**Homo sapiens RASSF9 Ras association domain-containing protein 9**

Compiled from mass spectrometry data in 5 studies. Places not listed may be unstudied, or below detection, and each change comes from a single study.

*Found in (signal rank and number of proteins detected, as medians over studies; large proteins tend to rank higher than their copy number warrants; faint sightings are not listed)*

glioblastoma cells — #4400 of 7200 (1 study)
MCF-7 cells — #5100 of 7800 (1 study)
HCT116 cells — #7100 of 11000 (1 study)

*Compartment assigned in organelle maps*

nucleus (UniProt gives endosome) — NCI-H1975 cells, NCI-H727 cells

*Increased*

10 mM FAC with copper vs untreated [human Huh7 hepatoma cells]: 1.6× (n=4)